== GOT1 knockout versus wild-type activated mouse CD8+ T cells in serine-free medium ==

CD8+ T cells from wild-type mice or from mice with a T cell-specific deletion of GOT1 were activated with anti-CD3 and anti-CD28 for 24 hours in medium lacking serine. GOT1, the cytosolic aspartate aminotransferase, supports cytosolic NAD+ regeneration through the malate–aspartate shuttle. Without external serine, the cells must make serine from glycolysis in NAD+-dependent steps.

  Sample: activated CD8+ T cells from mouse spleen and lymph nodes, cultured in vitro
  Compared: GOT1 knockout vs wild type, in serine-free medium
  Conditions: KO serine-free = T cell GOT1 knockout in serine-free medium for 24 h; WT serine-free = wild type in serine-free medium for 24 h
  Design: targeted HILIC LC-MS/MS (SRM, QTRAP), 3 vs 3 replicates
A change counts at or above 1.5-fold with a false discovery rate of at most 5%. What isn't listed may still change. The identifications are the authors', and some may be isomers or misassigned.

Of 141 compounds compared, 16 were higher and 15 lower in “KO serine-free” than in “WT serine-free”.

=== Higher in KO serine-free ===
{"name": "N-Acetylglutamic acid", "fold change": "27x", "consistent replicates": "3/3"}
{"name": "AICAR", "fold change": "7.6x", "consistent replicates": "3/3"}
{"name": "Ribose phosphate", "fold change": "4.3x", "consistent replicates": "3/3"}
{"name": "Fructose 1,6-bisphosphate", "fold change": "2.9x", "consistent replicates": "3/3"}
{"name": "Aspartic acid", "fold change": "2.4x", "consistent replicates": "3/3"}
{"name": "NADH", "fold change": "2.4x", "consistent replicates": "3/3"}
{"name": "Homocysteine", "fold change": "2.1x", "consistent replicates": "3/3"}
{"name": "Sedoheptulose 1,7-bisphosphate", "fold change": "2.1x", "consistent replicates": "3/3"}
{"name": "Octulose phosphate", "fold change": "2x", "consistent replicates": "3/3"}
{"name": "UTP", "fold change": "1.8x", "consistent replicates": "3/3"}
{"name": "Uridine", "fold change": "1.7x", "consistent replicates": "3/3"}
{"name": "2-Aminooctanoic acid", "fold change": "1.7x", "consistent replicates": "3/3"}
{"name": "Alanine", "fold change": "1.6x", "consistent replicates": "3/3"}
{"name": "UDP", "fold change": "1.6x", "consistent replicates": "3/3"}
{"name": "UDP-glucose", "fold change": "1.6x", "consistent replicates": "3/3"}
{"name": "Sarcosine", "fold change": "1.5x", "consistent replicates": "3/3"}

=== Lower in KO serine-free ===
{"molecule": "Phosphoserine", "fold change": "5.6x", "consistent replicates": "3/3"}
{"molecule": "Phosphorylcholine", "fold change": "2.8x", "consistent replicates": "3/3"}
{"molecule": "Glycerophosphocholine", "fold change": "2.5x", "consistent replicates": "3/3"}
{"molecule": "Serine", "fold change": "2.3x", "consistent replicates": "3/3"}
{"molecule": "Glycerol 3-phosphate", "fold change": "2.2x", "consistent replicates": "3/3"}
{"molecule": "Tryptophan", "fold change": "2x", "consistent replicates": "3/3"}
{"molecule": "CAR 2:0", "fold change": "2x", "consistent replicates": "3/3"}
{"molecule": "Inosine", "fold change": "1.8x", "consistent replicates": "3/3"}
{"molecule": "Thymidine", "fold change": "1.8x", "consistent replicates": "3/3"}
{"molecule": "Adenosine", "fold change": "1.8x", "consistent replicates": "3/3"}
{"molecule": "Spermidine", "fold change": "1.6x", "consistent replicates": "3/3"}
{"molecule": "GMP", "fold change": "1.6x", "consistent replicates": "3/3"}
{"molecule": "myo-Inositol", "fold change": "1.6x", "consistent replicates": "3/3"}
{"molecule": "1-Methyladenosine", "fold change": "1.5x", "consistent replicates": "3/3"}
{"molecule": "Glutamic acid", "fold change": "1.5x", "consistent replicates": "3/3"}

Knockout cells accumulate AICAR, sugar phosphates, NADH and aspartate, and they have less phosphoserine and serine. The large rise in N-acetylglutamic acid mostly reflects a low level in wild-type cells under serine starvation, not an unusually high level in the knockout.